**Equus caballus FBLIM1, Filamin binding LIM protein 1**

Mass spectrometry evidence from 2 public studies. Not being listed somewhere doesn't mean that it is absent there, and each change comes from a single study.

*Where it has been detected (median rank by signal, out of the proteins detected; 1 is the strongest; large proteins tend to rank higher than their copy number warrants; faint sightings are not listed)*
- myofibroblasts [rank 230 of 3200 (1 study)]
- superficial digital flexor tendon [rank 1700 of 4600 (1 study)]
- common digital extensor tendon [rank 1600 of 3800 (1 study)]
- deep digital flexor tendon [rank 2500 of 3900 (1 study)]

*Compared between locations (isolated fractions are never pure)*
- deep digital flexor tendon vs common digital extensor tendon — Equus caballus — 2-fold lower (n=19)